== ADAM10 (Disintegrin and metalloproteinase domain-containing protein 10) in Equus caballus ==

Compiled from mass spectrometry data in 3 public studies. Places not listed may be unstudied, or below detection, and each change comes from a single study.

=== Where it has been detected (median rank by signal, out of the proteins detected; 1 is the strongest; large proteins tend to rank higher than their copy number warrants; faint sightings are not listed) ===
* myofibroblasts	no. 1300 of 3200 (1 study)
* superficial digital flexor tendon	no. 1800 of 4600 (1 study)
* common digital extensor tendon	no. 1700 of 3800 (1 study)
* deep digital flexor tendon	no. 1800 of 3900 (1 study)
* right atrium	no. 2800 of 4800 (1 study)